# ttgR (Probable HTH-type transcriptional regulator TtgR), Pseudomonas putida [Q88N29]

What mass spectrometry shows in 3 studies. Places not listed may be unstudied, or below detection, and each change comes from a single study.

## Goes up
- engineered Pseudomonas putida KT2440 strain grown in M9 minimal medium; p-coumarate added to D-alanine and L-malate vs D-alanine and L-malate alone: quantified only in pCA + ala + mal (n=3)
- Pseudomonas putida KT2440 strain HGL0496 cultured in M9 glucose medium; isoprenol vs no isoprenol: 12× (n=3)
- Pseudomonas putida KT2440 strain HGL0500 cultured in M9 glucose medium; isoprenol vs no isoprenol: 14× (n=3)
- Pseudomonas putida KT2440 strain HGL0638 cultured in M9 glucose medium; isoprenol vs no isoprenol: 25× (n=3)
- Pseudomonas putida KT2440 strain HGL0640 cultured in M9 glucose medium; isoprenol vs no isoprenol: 11× (n=3)
- Pseudomonas putida KT2440 wild-type cells carrying plasmid pTE518; 2 g/L isoprenol vs glucose: quantified only in 2 g/L isoprenol (n=2)
- Pseudomonas putida KT2440 engineered strain 2595; 24 h vs 8 h in deepwell plates: 5.8× (n=3)
- Pseudomonas putida KT2440 engineered strain 2595; 48 h vs 8 h in deepwell plates: 6× (n=3)